## rpmI, Large ribosomal subunit protein bL35, Pseudomonas putida [Q88K25]

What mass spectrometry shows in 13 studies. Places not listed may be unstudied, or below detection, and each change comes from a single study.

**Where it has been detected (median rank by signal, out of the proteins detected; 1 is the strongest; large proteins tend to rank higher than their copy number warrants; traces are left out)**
* cultured cells — rank 530 of 1900 (12 studies, middle half 460 to 600)

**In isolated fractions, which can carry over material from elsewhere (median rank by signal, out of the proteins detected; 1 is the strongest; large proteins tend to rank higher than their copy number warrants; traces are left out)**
* cultured cells, membranes — rank 580 of 2400 (1 study)

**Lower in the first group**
* membrane-enriched fraction of cultured Pseudomonas putida BIRD-1 ΔaepXVW mutant cells | 2-aminoethylphosphonate as sole phosphorus source vs low phosphate | 2.4× (n=3)
* Pseudomonas putida KT2440 wild-type strain cultures | acetate vs glucose as carbon source | 12× (n=3)
* Pseudomonas putida KT2440 engineered strain 2595 | 48 h vs 8 h in deepwell plates | 1.5× (n=3)
* Pseudomonas putida KT2440 isoprenol-producing CRISPRi strains | CRISPRi of PP_0812, PP_0815 vs control strain | 1.6× (n=3)
* Pseudomonas putida KT2440 isoprenol-producing CRISPRi strains | CRISPRi of PP_0813, PP_0815, PP_1317 vs control strain | 1.6× (n=3)
* Pseudomonas putida KT2440 CRISPRi strains engineered for isoprenol production | CRISPRi PP_0368+PP_0528+PP_0812 vs control strain | quantified only in control (n=3)
* Pseudomonas putida KT2440 CRISPRi strains engineered for isoprenol production | CRISPRi PP_0813+PP_0814+PP_0815 vs control strain | 1.7× (n=3)